# IlvB acetolactate synthase like (ILVBL), Chlorocebus sabaeus

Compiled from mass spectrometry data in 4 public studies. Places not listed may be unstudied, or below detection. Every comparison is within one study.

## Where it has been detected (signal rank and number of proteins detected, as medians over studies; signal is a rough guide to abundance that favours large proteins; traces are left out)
* Vero E6 cells (Chlorocebus sabaeus with Severe acute respiratory syndrome coronavirus 2) — no. 2500 of 4400 (3 studies, 2100 to 3400)
* COS-7 cells — no. 3700 of 7900 (1 study)
* Vero E6 cells — no. 3100 of 5100 (2 studies, 2700 to 3400)